## MRPL15, Large ribosomal subunit protein uL15m in Bos taurus

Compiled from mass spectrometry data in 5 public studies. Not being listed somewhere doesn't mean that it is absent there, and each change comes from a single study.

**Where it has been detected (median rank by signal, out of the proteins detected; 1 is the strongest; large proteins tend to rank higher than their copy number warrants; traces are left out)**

- granulosa cells — rank 1300 of 4100 (1 study)
- kidney — rank 2200 of 5200 (1 study)
- soft palate epithelial cells (Bos taurus with Foot-and-mouth disease virus) — rank 1700 of 2400 (1 study)
- myoblasts — rank 3200 of 4800 (1 study)

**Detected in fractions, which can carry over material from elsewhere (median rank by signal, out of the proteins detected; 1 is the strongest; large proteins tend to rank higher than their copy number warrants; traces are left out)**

- heart, mitochondria — rank 830 of 3500 (1 study)